## CTHT_0014620 (Phosducin-like protein) in Chaetomium thermophilum [G0S1S3]

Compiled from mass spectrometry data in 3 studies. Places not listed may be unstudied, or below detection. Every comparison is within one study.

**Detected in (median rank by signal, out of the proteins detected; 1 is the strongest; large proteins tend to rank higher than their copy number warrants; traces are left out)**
cultured cells [no. 1600 of 5000 (1 study)]
mycelium [no. 1700 of 3700 (1 study)]

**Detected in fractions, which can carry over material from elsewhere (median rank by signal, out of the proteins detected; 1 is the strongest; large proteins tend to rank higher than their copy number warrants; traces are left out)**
cultured cells, high-molecular-weight SEC fractions [no. 200 of 3000 (1 study)]